# Arabidopsis thaliana SPI (Protein SPIRRIG)

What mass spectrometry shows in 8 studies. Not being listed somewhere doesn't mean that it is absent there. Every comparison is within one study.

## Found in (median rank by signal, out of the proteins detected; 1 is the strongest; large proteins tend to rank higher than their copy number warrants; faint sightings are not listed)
• root: #4200 of 6600 (3 studies, 3100 to 4400)

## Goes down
• Cvi-0 vs Col-0, imbibed seeds, monosomal fraction [seeds of Arabidopsis thaliana accession Cvi-0 vs seeds of Arabidopsis thaliana accession Col-0]: 3.6× (n=3)
• Cvi-0 vs Col-0, imbibed seeds, polysomal fraction [seeds of Arabidopsis thaliana accession Cvi-0 vs seeds of Arabidopsis thaliana accession Col-0]: 2.1× (n=3)
• carbon starvation vs control with carbon, in atg5 knockout [Arabidopsis thaliana plants]: 3.1× (n=4)
• carbon starvation vs control with carbon, in atg8 nine-gene mutant [Arabidopsis thaliana plants]: 1.6× (n=4)

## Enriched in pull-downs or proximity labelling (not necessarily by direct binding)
• YFP-RH3 pull-down vs untransformed control, Pst DC3000 (HopZ1a) inoculated [anti-GFP pull-downs from leaves of adult Arabidopsis thaliana plants inoculated with Pseudomonas syringae pv. tomato DC3000 (HopZ1a)]: quantified only in RH3 HopZ1a (n=3)
• PNET1-TurboID pull-down vs wild type [streptavidin pull-downs of biotinylated proteins from 4-day-old Arabidopsis thaliana seedlings]: quantified only in PNET1-TurboID (n=2)

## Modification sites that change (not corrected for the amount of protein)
• S2709 phosphorylation (F4HZB2): phosphite vs phosphate-starved [Arabidopsis thaliana suspension cell cultures]: 4.9× lower (n=3)